Title: Equus caballus ATP6AP2 (ATPase, H+ transporting, lysosomal accessory protein 2)

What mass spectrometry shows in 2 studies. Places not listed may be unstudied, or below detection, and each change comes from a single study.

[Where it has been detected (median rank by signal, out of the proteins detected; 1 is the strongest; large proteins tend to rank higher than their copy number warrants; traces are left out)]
• synovial fluid: #440 of 670 (1 study)
• left ventricle: #2300 of 4500 (1 study)
• right ventricle: #2400 of 4600 (1 study)
• left atrium: #3000 of 4500 (1 study)
• right atrium: #3300 of 4800 (1 study)